DCX-reporter-positive versus negative cells from human cerebral organoids, time point 2

Cerebral organoids grown from human stem cells carried a fluorescent reporter for doublecortin (DCX), a protein expressed by newborn neurons during their migration. At the second of three sampling times, reporter-positive and reporter-negative cells were separated by flow sorting and compared by label-free mass spectrometry.

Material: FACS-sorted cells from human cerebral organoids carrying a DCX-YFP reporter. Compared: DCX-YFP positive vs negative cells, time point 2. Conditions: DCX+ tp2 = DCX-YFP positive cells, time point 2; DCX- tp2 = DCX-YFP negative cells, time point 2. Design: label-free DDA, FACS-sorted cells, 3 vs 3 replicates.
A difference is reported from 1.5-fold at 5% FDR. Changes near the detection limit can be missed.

Of 1409 proteins tested, 56 were higher and 10 lower in “DCX+ tp2” than in “DCX- tp2”.

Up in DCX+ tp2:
• INA | 78×, q=0.0003
• NCAM1 | 56×, q=0.0003
• KDSR | 23×, q=0.009
• TAGLN3 | 21×, q=0.006
• DCX | 16×, q=0.005
• MAPT | 13×, q=0.003
• SEPTIN3 | 13×, q=0.003
• KIF5C/KIF5A | 11×, q=0.009
• ELAVL4 | 9.7×, q=0.008
• CXADR | 9.2×, q=0.05
• UBE2I | 8.7×, q=0.03
• GAP43 | 7.9×, q=0.008
• TUBB3 | 7.9×, q=0.003
• DCLK1 | 7.5×, q=0.02
• GNB1 | 7.4×, q=0.001
• ATAT1 | 7.2×, q=0.03
• CRMP1 | 7.1×, q=0.0008
• CRABP1 | 6.9×, q=0.0008
• TUBB4A | 6.9×, q=0.01
• GPM6A | 6.6×, q=0.006
• ADD2 | 6.4×, q=0.03
• DPYSL3 | 5.7×, q=0.0008
• DPYSL4 | 5.7×, q=0.009
• KLC1 | 5.6×, q=0.006
• PALM | 5.5×, q=0.05
• DYNC1LI2 | 5.1×, q=0.02
• PPP3CB/PPP3CA | 4.6×, q=0.02
• CALM3/CALM2/CALM1 | 4.4×, q=0.002
• GDI1 | 4.2×, q=0.02
• GNB2 | 3.7×, q=0.01
• ENO2 | 3.6×, q=0.006
• ACOT7 | 3.6×, q=0.02
• DPYSL5 | 3.6×, q=0.01
• TUBB2A | 3.4×, q=0.006
• YWHAG | 3.3×, q=0.005
• MAP2 | 3.3×, q=0.03
• TUBB2B | 3.3×, q=0.006
• DYNC1I2 | 3.2×, q=0.03
• RAB2A | 3.1×, q=0.04
• DPYSL2 | 3×, q=0.006
• VAT1 | 2.9×, q=0.05
• TUBA1A/TUBA3D/TUBA3C | 2.8×, q=0.006
• SALL2 | 2.7×, q=0.04
• DCTN2 | 2.7×, q=0.03
• TUBB4B | 2.7×, q=0.02
• SPTAN1 | 2.6×, q=0.03
• COTL1 | 2.6×, q=0.02
• FSCN1 | 2.5×, q=0.01
• TUBB | 2.5×, q=0.04
• UCHL1 | 2.5×, q=0.03
• STMN1 | 2.4×, q=0.03
• MAP1B | 2.3×, q=0.02
• CFL1 | 2.2×, q=0.04
• IDH1 | 2.2×, q=0.04
• DBN1 | 2×, q=0.04
• ACTG1 | 1.9×, q=0.04

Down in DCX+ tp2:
• DNAJC9 | 7.5×, q=0.05
• MCM5 | 7.2×, q=0.03
• MCM7 | 7.2×, q=0.002
• TCERG1 | 7.1×, q=0.02
• MSH6 | 6.7×, q=0.01
• H1-5 | 6.1×, q=0.003
• QKI | 5.5×, q=0.02
• KRT18 | 4.8×, q=0.02
• MCM6 | 4.7×, q=0.007
• RPA2 | 4.4×, q=0.02

DCX itself is about 16-fold higher in the positive cells, alongside tau, alpha-internexin, NCAM1, GAP43 and several collapsin response mediator proteins involved in axon growth. The lower side includes replication and repair proteins such as MCM5–7, RPA2 and MSH6, marking the proliferating precursors left in the negative fraction.